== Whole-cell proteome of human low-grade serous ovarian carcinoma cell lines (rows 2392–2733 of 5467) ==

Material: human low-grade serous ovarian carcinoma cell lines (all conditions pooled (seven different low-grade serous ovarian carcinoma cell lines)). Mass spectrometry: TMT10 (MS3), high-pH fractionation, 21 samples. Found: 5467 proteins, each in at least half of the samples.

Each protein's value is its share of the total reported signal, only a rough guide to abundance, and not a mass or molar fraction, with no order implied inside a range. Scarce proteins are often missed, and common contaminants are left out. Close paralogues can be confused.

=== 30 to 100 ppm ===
  AAAS Aladin [Q9NRG9]
  AACS Acetoacetyl-CoA synthetase [Q86V21]
  AASDHPPT L-aminoadipate-semialdehyde dehydrogenase-phosphopantetheinyl transferase [Q9NRN7]
  ABRAXAS2 BRISC complex subunit Abraxas 2 [Q15018]
  ACOT2 Acyl-coenzyme A thioesterase 2, mitochondrial [P49753]
  ADA Adenosine deaminase [P00813]
  AGPAT5 1-acyl-sn-glycerol-3-phosphate acyltransferase epsilon [Q9NUQ2]
  ALDH3A1 Aldehyde dehydrogenase, dimeric NADP-preferring [P30838]
  ALDH5A1 Succinate-semialdehyde dehydrogenase, mitochondrial [P51649]
  ANK3 Ankyrin-3 [Q12955]
  ANKFY1 Rabankyrin-5 [Q9P2R3]
  ARID1A AT-rich interactive domain-containing protein 1A [O14497]
  ASCC3 Activating signal cointegrator 1 complex subunit 3 [Q8N3C0]
  ASH2L Set1/Ash2 histone methyltransferase complex subunit ASH2 [Q9UBL3]
  ASL Argininosuccinate lyase [P04424]
  ASPSCR1 Tether containing UBX domain for GLUT4 [Q9BZE9]
  ATP2B4 Plasma membrane calcium-transporting ATPase 4 [P23634]
  ATP5MJ ATP synthase F(0) complex subunit j, mitochondrial [P56378]
  BAG5 BAG family molecular chaperone regulator 5 [Q9UL15]
  BCAP29 B-cell receptor-associated protein 29 [Q9UHQ4]
  BCL9L B-cell CLL/lymphoma 9-like protein [Q86UU0]
  BDH1 D-beta-hydroxybutyrate dehydrogenase, mitochondrial [Q02338]
  BICD2 Protein bicaudal D homolog 2 [Q8TD16]
  C11orf98 Uncharacterized protein C11orf98 [E9PRG8]
  CARS2 Probable cysteine--tRNA ligase, mitochondrial [Q9HA77]
  CCS Copper chaperone for superoxide dismutase [O14618]
  CCZ1B Vacuolar fusion protein CCZ1 homolog B [P86790]
  CD2BP2 CD2 antigen cytoplasmic tail-binding protein 2 [O95400]
  CDC73 Parafibromin [Q6P1J9]
  CDH1 Cadherin-1 [P12830]
  CDK11B Cyclin-dependent kinase 11B [P21127]
  CDK5 Cyclin-dependent kinase 5 [Q00535]
  CDK5RAP3 CDK5 regulatory subunit-associated protein 3 [Q96JB5]
  CDKN2AIP CDKN2A-interacting protein [Q9NXV6]
  CEBPZ CCAAT/enhancer-binding protein zeta [Q03701]
  CETN2 Centrin-2 [P41208]
  CHID1 Chitinase domain-containing protein 1 [Q9BWS9]
  CHMP2B Charged multivesicular body protein 2b [Q9UQN3]
  CHMP6 Charged multivesicular body protein 6 [Q96FZ7]
  CISD2 CDGSH iron-sulfur domain-containing protein 2 [Q8N5K1]
  CISD3 CDGSH iron-sulfur domain-containing protein 3, mitochondrial [P0C7P0]
  CNOT1 CCR4-NOT transcription complex subunit 1 [A5YKK6]
  CNPY3 Protein canopy homolog 3 [Q9BT09]
  COASY Bifunctional coenzyme A synthase [Q13057]
  COBLL1 Cordon-bleu protein-like 1 [Q53SF7]
  COMMD6 COMM domain-containing protein 6 [Q7Z4G1]
  COMMD9 COMM domain-containing protein 9 [Q9P000]
  COPG2 Coatomer subunit gamma-2 [Q9UBF2]
  COPS3 COP9 signalosome complex subunit 3 [Q9UNS2]
  CORO7 Coronin-7 [P57737]
  COX7A2L Cytochrome c oxidase subunit 7A2-like, mitochondrial [O14548]
  CPSF3 Cleavage and polyadenylation specificity factor subunit 3 [Q9UKF6]
  CRABP2 Cellular retinoic acid-binding protein 2 [P29373]
  CREG1 Protein CREG1 [O75629]
  CRYZL1 Quinone oxidoreductase-like protein 1 [O95825]
  CTTNBP2NL CTTNBP2 N-terminal-like protein [Q9P2B4]
  DAP Death-associated protein 1 [P51397]
  DAP3 Small ribosomal subunit protein mS29 [P51398]
  DCAF1 DDB1- and CUL4-associated factor 1 [Q9Y4B6]
  DCDC2 Doublecortin domain-containing protein 2 [Q9UHG0]
  DCPS m7GpppX diphosphatase [Q96C86]
  DCTD Deoxycytidylate deaminase [P32321]
  DCTN5 Dynactin subunit 5 [Q9BTE1]
  DCUN1D1 DCN1-like protein 1 [Q96GG9]
  DDX10 Probable ATP-dependent RNA helicase DDX10 [Q13206]
  DDX47 Probable ATP-dependent RNA helicase DDX47 [Q9H0S4]
  DDX52 Probable ATP-dependent RNA helicase DDX52 [Q9Y2R4]
  DENND4C DENN domain-containing protein 4C [Q5VZ89]
  DHRS1 Dehydrogenase/reductase SDR family member 1 [Q96LJ7]
  DNAAF5 Dynein axonemal assembly factor 5 [Q86Y56]
  DNAJC1 DnaJ homolog subfamily C member 1 [Q96KC8]
  DNPEP Aspartyl aminopeptidase [Q9ULA0]
  DPP7 Dipeptidyl peptidase 2 [Q9UHL4]
  DPP9 Dipeptidyl peptidase 9 [Q86TI2]
  DRAP1 Dr1-associated corepressor [Q14919]
  DTD1 D-aminoacyl-tRNA deacylase 1 [Q8TEA8]
  EGLN1 Egl nine homolog 1 [Q9GZT9]
  EHBP1 EH domain-binding protein 1 [Q8NDI1]
  EIF1 Eukaryotic translation initiation factor 1 [P41567]
  EIF2B2 Translation initiation factor eIF2B subunit beta [P49770]
  EIF2B4 Translation initiation factor eIF2B subunit delta [Q9UI10]
  EIF4EBP1 Eukaryotic translation initiation factor 4E-binding protein 1 [Q13541]
  EMC1 ER membrane protein complex subunit 1 [Q8N766]
  EMC2 ER membrane protein complex subunit 2 [Q15006]
  EMC7 Endoplasmic reticulum membrane protein complex subunit 7 [Q9NPA0]
  EMC8 ER membrane protein complex subunit 8 [O43402]
  EML2 Echinoderm microtubule-associated protein-like 2 [O95834]
  ENDOD1 Endonuclease domain-containing 1 protein [O94919]
  ENOPH1 Enolase-phosphatase E1 [Q9UHY7]
  EPS8 Epidermal growth factor receptor kinase substrate 8 [Q12929]
  ERAL1 GTPase Era, mitochondrial [O75616]
  ERLIN1 Erlin-1 [O75477]
  ESF1 ESF1 homolog [Q9H501]
  EXOC8 Exocyst complex component 8 [Q8IYI6]
  EXOSC5 Exosome complex component RRP46 [Q9NQT4]
  EXOSC6 Exosome complex component MTR3 [Q5RKV6]
  FCHO2 F-BAR domain only protein 2 [Q0JRZ9]
  FERMT2 Fermitin family homolog 2 [Q96AC1]
  FOSL2 Fos-related antigen 2 [P15408]
  FXR2 RNA-binding protein FXR2 [P51116]
  GADD45GIP1 Large ribosomal subunit protein mL64 [Q8TAE8]
  GAK Cyclin-G-associated kinase [O14976]
  GAMT Guanidinoacetate N-methyltransferase [Q14353]
  GCSH Glycine cleavage system H protein, mitochondrial [P23434]
  GGA2 ADP-ribosylation factor-binding protein GGA2 [Q9UJY4]
  GHDC GH3 domain-containing protein [Q8N2G8]
  GIT1 ARF GTPase-activating protein GIT1 [Q9Y2X7]
  GNPNAT1 Glucosamine 6-phosphate N-acetyltransferase [Q96EK6]
  GOLPH3 Golgi phosphoprotein 3 [Q9H4A6]
  GPHN Gephyrin [Q9NQX3]
  GPS1 COP9 signalosome complex subunit 1 [Q13098]
  GPT2 Alanine aminotransferase 2 [Q8TD30]
  GSDMD Gasdermin-D [P57764]
  GTF3C1 General transcription factor 3C polypeptide 1 [Q12789]
  GUK1 Guanylate kinase [Q16774]
  GZF1 GDNF-inducible zinc finger protein 1 [Q9H116]
  H2AC18 Histone H2A type 2-A [Q6FI13]
  H2AC21 Histone H2A type 2-B [Q8IUE6]
  HARS2 Histidine--tRNA ligase, mitochondrial [P49590]
  HAT1 Histone acetyltransferase type B catalytic subunit [O14929]
  HDAC1 Histone deacetylase 1 [Q13547]
  HDAC7 Histone deacetylase 7 [Q8WUI4]
  HEXIM1 Protein HEXIM1 [O94992]
  HGH1 Protein HGH1 homolog [Q9BTY7]
  HIP1 Huntingtin-interacting protein 1 [O00291]
  HIP1R Huntingtin-interacting protein 1-related protein [O75146]
  HLA-C HLA class I histocompatibility antigen, C alpha chain [P10321]
  HNRNPLL Heterogeneous nuclear ribonucleoprotein L-like [Q8WVV9]
  HPCAL1 Hippocalcin-like protein 1 [P37235]
  HS1BP3 HCLS1-binding protein 3 [Q53T59]
  HSPA13 Heat shock 70 kDa protein 13 [P48723]
  HSPA14 Heat shock 70 kDa protein 14 [Q0VDF9]
  HSPG2 Basement membrane-specific heparan sulfate proteoglycan core protein [P98160]
  HTT Huntingtin [P42858]
  IFIT3 Interferon-induced protein with tetratricopeptide repeats 3 [O14879]
  IGBP1 Immunoglobulin-binding protein 1 [P78318]
  IMPA1 Inositol monophosphatase 1 [P29218]
  IPO4 Importin-4 [Q8TEX9]
  IPO9 Importin-9 [Q96P70]
  IRF2BPL Probable E3 ubiquitin-protein ligase IRF2BPL [Q9H1B7]
  IRS2 Insulin receptor substrate 2 [Q9Y4H2]
  ISCU Iron-sulfur cluster assembly enzyme ISCU [Q9H1K1]
  KDM1A Lysine-specific histone demethylase 1A [O60341]
  KIF21A Kinesin-like protein KIF21A [Q7Z4S6]
  KIF4A Chromosome-associated kinesin KIF4A [O95239]
  KLC2 Kinesin light chain 2 [Q9H0B6]
  KPNA1 Importin subunit alpha-5 [P52294]
  LAMB2 Laminin subunit beta-2 [P55268]
  LCLAT1 Lysocardiolipin acyltransferase 1 [Q6UWP7]
  LEMD2 LEM domain-containing protein 2 [Q8NC56]
  LLGL2 LLGL scribble cell polarity complex component 2 [Q6P1M3]
  LLPH Protein LLP homolog [Q9BRT6]
  LRCH4 Leucine-rich repeat and calponin homology domain-containing protein 4 [O75427]
  LRP1 Prolow-density lipoprotein receptor-related protein 1 [Q07954]
  LSM1 U6 snRNA-associated Sm-like protein LSm1 [O15116]
  LSM12 Protein LSM12 [Q3MHD2]
  LUC7L Putative RNA-binding protein Luc7-like 1 [Q9NQ29]
  MACROD1 ADP-ribose glycohydrolase MACROD1 [Q9BQ69]
  MAN2B1 Lysosomal alpha-mannosidase [O00754]
  MAP2K3 Dual specificity mitogen-activated protein kinase kinase 3 [P46734]
  MAP2K4 Dual specificity mitogen-activated protein kinase kinase 4 [P45985]
  MARK2 Serine/threonine-protein kinase MARK2 [Q7KZI7]
  MCAT Malonyl-CoA-acyl carrier protein transacylase, mitochondrial [Q8IVS2]
  MCMBP Mini-chromosome maintenance complex-binding protein [Q9BTE3]
  MED15 Mediator of RNA polymerase II transcription subunit 15 [Q96RN5]
  MEMO1 Protein MEMO1 [Q9Y316]
  MICAL2 [F-actin]-monooxygenase MICAL2 [O94851]
  MICU1 Calcium uptake protein 1, mitochondrial [Q9BPX6]
  MMUT Methylmalonyl-CoA mutase, mitochondrial [P22033]
  MOB1B MOB kinase activator 1B [Q7L9L4]
  MRPL20 Large ribosomal subunit protein bL20m [Q9BYC9]
  MRPL36 Large ribosomal subunit protein bL36m [Q9P0J6]
  MRPL51 Large ribosomal subunit protein mL51 [Q4U2R6]
  MRPL52 Large ribosomal subunit protein mL52 [Q86TS9]
  MRPL53 Large ribosomal subunit protein mL53 [Q96EL3]
  MRPS12 Small ribosomal subunit protein uS12m [O15235]
  MRPS27 Small ribosomal subunit protein mS27 [Q92552]
  MRPS30 Large ribosomal subunit protein mL65 [Q9NP92]
  MSI2 RNA-binding protein Musashi homolog 2 [Q96DH6]
  MUC16 Mucin-16 [Q8WXI7]
  MVD Diphosphomevalonate decarboxylase [P53602]
  NCAPD2 Condensin complex subunit 1 [Q15021]
  NCSTN Nicastrin [Q92542]
  NDUFA13 NADH dehydrogenase [ubiquinone] 1 alpha subcomplex subunit 13 [Q9P0J0]
  NDUFB11 NADH dehydrogenase [ubiquinone] 1 beta subcomplex subunit 11, mitochondrial [Q9NX14]
  NECTIN2 Nectin-2 [Q92692]
  NEK9 Serine/threonine-protein kinase Nek9 [Q8TD19]
  NELFE Negative elongation factor E [P18615]
  NFU1 NFU1 iron-sulfur cluster scaffold homolog, mitochondrial [Q9UMS0]
  NFXL1 NF-X1-type zinc finger protein NFXL1 [Q6ZNB6]
  NHERF2 Na(+)/H(+) exchange regulatory cofactor NHE-RF2 [Q15599]
  NIF3L1 NIF3-like protein 1 [Q9GZT8]
  NIP7 60S ribosome subunit biogenesis protein NIP7 homolog [Q9Y221]
  NOP16 Nucleolar protein 16 [Q9Y3C1]
  NPEPL1 Probable aminopeptidase NPEPL1 [Q8NDH3]
  NPTN Neuroplastin [Q9Y639]
  NSD3 Histone-lysine N-methyltransferase NSD3 [Q9BZ95]
  NSUN5 28S rRNA (cytosine-C(5))-methyltransferase [Q96P11]
  NUMB Protein numb homolog [P49757]
  NUP35 Nucleoporin NUP35 [Q8NFH5]
  OGT UDP-N-acetylglucosamine--peptide N-acetylglucosaminyltransferase 110 kDa subunit [O15294]
  PAIP1 Polyadenylate-binding protein-interacting protein 1 [Q9H074]
  PALS1 Protein PALS1 [Q8N3R9]
  PARN Poly(A)-specific ribonuclease PARN [O95453]
  PARP14 Protein mono-ADP-ribosyltransferase PARP14 [Q460N5]
  PATL1 Protein PAT1 homolog 1 [Q86TB9]
  PAWR PRKC apoptosis WT1 regulator protein [Q96IZ0]
  PCBD2 Pterin-4-alpha-carbinolamine dehydratase 2 [Q9H0N5]
  PCYOX1 Prenylcysteine oxidase 1 [Q9UHG3]
  PDCD7 Programmed cell death protein 7 [Q8N8D1]
  PELO Protein pelota homolog [Q9BRX2]
  PHF14 PHD finger protein 14 [O94880]
  PIP4P1 Type 1 phosphatidylinositol 4,5-bisphosphate 4-phosphatase [Q86T03]
  PLAU Urokinase-type plasminogen activator [P00749]
  PLCG2 1-phosphatidylinositol 4,5-bisphosphate phosphodiesterase gamma-2 [P16885]
  PLD3 5'-3' exonuclease PLD3 [Q8IV08]
  PLEKHA5 Pleckstrin homology domain-containing family A member 5 [Q9HAU0]
  PLOD1 Procollagen-lysine,2-oxoglutarate 5-dioxygenase 1 [Q02809]
  PNKP Bifunctional polynucleotide phosphatase/kinase [Q96T60]
  POGLUT3 Protein O-glucosyltransferase 3 [Q7Z4H8]
  POGZ Pogo transposable element with ZNF domain [Q7Z3K3]
  POLR2L DNA-directed RNA polymerases I, II, and III subunit RPABC5 [P62875]
  PPAN Suppressor of SWI4 1 homolog [Q9NQ55]
  PPAT Amidophosphoribosyltransferase [Q06203]
  PPM1A Protein phosphatase 1A [P35813]
  PPP1CB Serine/threonine-protein phosphatase PP1-beta catalytic subunit [P62140]
  PPP1R10 Serine/threonine-protein phosphatase 1 regulatory subunit 10 [Q96QC0]
  PPP1R2 Protein phosphatase inhibitor 2 [P41236]
  PPP2CA Serine/threonine-protein phosphatase 2A catalytic subunit alpha isoform [P67775]
  PPP2R2A Serine/threonine-protein phosphatase 2A 55 kDa regulatory subunit B alpha isoform [P63151]
  PPP4R2 Serine/threonine-protein phosphatase 4 regulatory subunit 2 [Q9NY27]
  PPP6R3 Serine/threonine-protein phosphatase 6 regulatory subunit 3 [Q5H9R7]
  PQBP1 Polyglutamine-binding protein 1 [O60828]
  PRKCA Protein kinase C alpha type [P17252]
  PRPSAP1 Phosphoribosyl pyrophosphate synthase-associated protein 1 [Q14558]
  PSMB4 Proteasome subunit beta type-4 [P28070]
  PTGR2 Prostaglandin reductase 2 [Q8N8N7]
  PTRH1 Peptidyl-tRNA hydrolase [Q86Y79]
  PUS1 Pseudouridylate synthase 1 homolog [Q9Y606]
  PVR Poliovirus receptor [P15151]
  QKI KH domain-containing RNA-binding protein QKI [Q96PU8]
  RAB5IF GEL complex subunit OPTI [Q9BUV8]
  RABL3 Rab-like protein 3 [Q5HYI8]
  RAD23A UV excision repair protein RAD23 homolog A [P54725]
  RALB Ras-related protein Ral-B [P11234]
  RBKS Ribokinase [Q9H477]
  RBM12B RNA-binding protein 12B [Q8IXT5]
  RBM42 RNA-binding protein 42 [Q9BTD8]
  RBPMS RNA-binding protein with multiple splicing [Q93062]
  RDH13 Retinol dehydrogenase 13 [Q8NBN7]
  RFTN1 Raftlin [Q14699]
  RIPK2 Receptor-interacting serine/threonine-protein kinase 2 [O43353]
  RMDN3 Regulator of microtubule dynamics protein 3 [Q96TC7]
  RND3 Rho-related GTP-binding protein RhoE [P61587]
  RNF114 E3 ubiquitin-protein ligase RNF114 [Q9Y508]
  RPIA Ribose-5-phosphate isomerase [P49247]
  RPL39 Large ribosomal subunit protein eL39 [P62891]
  RPRD1A Regulation of nuclear pre-mRNA domain-containing protein 1A [Q96P16]
  RREB1 Ras-responsive element-binding protein 1 [Q92766]
  RTKN Rhotekin [Q9BST9]
  S100A14 Protein S100-A14 [Q9HCY8]
  SAMHD1 Deoxynucleoside triphosphate triphosphohydrolase SAMHD1 [Q9Y3Z3]
  SCAMP3 Secretory carrier-associated membrane protein 3 [O14828]
  SCARB2 Lysosome membrane protein 2 [Q14108]
  SF3B6 Splicing factor 3B subunit 6 [Q9Y3B4]
  SHTN1 Shootin-1 [A0MZ66]
  SIPA1L3 Signal-induced proliferation-associated 1-like protein 3 [O60292]
  SLC25A11 Mitochondrial 2-oxoglutarate/malate carrier protein [Q02978]
  SLC25A12 Electrogenic aspartate/glutamate antiporter SLC25A12, mitochondrial [O75746]
  SLC27A4 Long-chain fatty acid transport protein 4 [Q6P1M0]
  SNRPE Small nuclear ribonucleoprotein E [P62304]
  SNTB1 Beta-1-syntrophin [Q13884]
  SNX18 Sorting nexin-18 [Q96RF0]
  SORBS3 Vinexin [O60504]
  SRFBP1 Serum response factor-binding protein 1 [Q8NEF9]
  SRM Spermidine synthase [P19623]
  SSH3 Protein phosphatase Slingshot homolog 3 [Q8TE77]
  ST14 Suppressor of tumorigenicity 14 protein [Q9Y5Y6]
  STK10 Serine/threonine-protein kinase 10 [O94804]
  STT3A Dolichyl-diphosphooligosaccharide--protein glycosyltransferase subunit STT3A [P46977]
  SURF6 Surfeit locus protein 6 [O75683]
  SYMPK Symplekin [Q92797]
  TACC1 Transforming acidic coiled-coil-containing protein 1 [O75410]
  TBC1D9B TBC1 domain family member 9B [Q66K14]
  TBL3 Transducin beta-like protein 3 [Q12788]
  THOC1 THO complex subunit 1 [Q96FV9]
  TIPRL TIP41-like protein [O75663]
  TJP3 Tight junction protein ZO-3 [O95049]
  TMBIM6 Bax inhibitor 1 [P55061]
  TMED2 Transmembrane emp24 domain-containing protein 2 [Q15363]
  TMED4 Transmembrane emp24 domain-containing protein 4 [Q7Z7H5]
  TMTC3 Protein O-mannosyl-transferase TMTC3 [Q6ZXV5]
  TMX3 Protein disulfide-isomerase TMX3 [Q96JJ7]
  TOM1 Target of Myb1 membrane trafficking protein [O60784]
  TOMM6 Mitochondrial import receptor subunit TOM6 homolog [Q96B49]
  TPD52L1 Tumor protein D53 [Q16890]
  TRIM33 E3 ubiquitin-protein ligase TRIM33 [Q9UPN9]
  TRIM56 E3 ubiquitin-protein ligase TRIM56 [Q9BRZ2]
  TRIP12 E3 ubiquitin-protein ligase TRIP12 [Q14669]
  TRMT6 tRNA (adenine(58)-N(1))-methyltransferase non-catalytic subunit TRM6 [Q9UJA5]
  TRPC4AP Short transient receptor potential channel 4-associated protein [Q8TEL6]
  TTC27 Tetratricopeptide repeat protein 27 [Q6P3X3]
  UBA3 NEDD8-activating enzyme E1 catalytic subunit [Q8TBC4]
  UCHL5 Ubiquitin carboxyl-terminal hydrolase isozyme L5 [Q9Y5K5]
  UQCC1 Ubiquinol-cytochrome c reductase complex assembly factor 1 [Q9NVA1]
  USP39 Ubiquitin carboxyl-terminal hydrolase 39 [Q53GS9]
  VAMP8 Vesicle-associated membrane protein 8 [Q9BV40]
  VPS37B Vacuolar protein sorting-associated protein 37B [Q9H9H4]
  WASHC2A WASH complex subunit 2A [Q641Q2]
  WIPF2 WAS/WASL-interacting protein family member 2 [Q8TF74]
  YTHDF2 YTH domain-containing family protein 2 [Q9Y5A9]
  ZFAND1 AN1-type zinc finger protein 1 [Q8TCF1]
  ZFP36L1 mRNA decay activator protein ZFP36L1 [Q07352]
  ZFPL1 Zinc finger protein-like 1 [O95159]
  ZNF384 Zinc finger protein 384 [Q8TF68]
  ZNF787 Zinc finger protein 787 [Q6DD87]

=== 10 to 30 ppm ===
  ACTR10 Actin-related protein 10 [Q9NZ32]
  ATG12 Ubiquitin-like protein ATG12 [O94817]
  BRD3 Bromodomain-containing protein 3 [Q15059]
  CLNS1A Methylosome subunit pICln [P54105]
  CROCC2 Ciliary rootlet coiled-coil protein 2 [H7BZ55]
  CRTAP Cartilage-associated protein [O75718]
  CTPS2 CTP synthase 2 [Q9NRF8]
  CXADR Coxsackievirus and adenovirus receptor [P78310]
  DLG5 Disks large homolog 5 [Q8TDM6]
  DOHH Deoxyhypusine hydroxylase [Q9BU89]
  EEF1E1 Eukaryotic translation elongation factor 1 epsilon-1 [O43324]
  GEMIN5 Gem-associated protein 5 [Q8TEQ6]
  HDDC3 Guanosine-3',5'-bis(diphosphate) 3'-pyrophosphohydrolase MESH1 [Q8N4P3]
  HSPB8 Heat shock protein beta-8 [Q9UJY1]
  IGFBP7 Insulin-like growth factor-binding protein 7 [Q16270]
  LAMC1 Laminin subunit gamma-1 [P11047]
  LCMT1 Leucine carboxyl methyltransferase 1 [Q9UIC8]
  LLGL1 Lethal(2) giant larvae protein homolog 1 [Q15334]
  NAPRT Nicotinate phosphoribosyltransferase [Q6XQN6]
  PALS2 Protein PALS2 [Q9NZW5]
  PTK7 Inactive tyrosine-protein kinase 7 [Q13308]
  RABGAP1 Rab GTPase-activating protein 1 [Q9Y3P9]
  RFC2 Replication factor C subunit 2 [P35250]
  SEC23B Protein transport protein Sec23B [Q15437]
  SYNE1 Nesprin-1 [Q8NF91]
  UROD Uroporphyrinogen decarboxylase [P06132]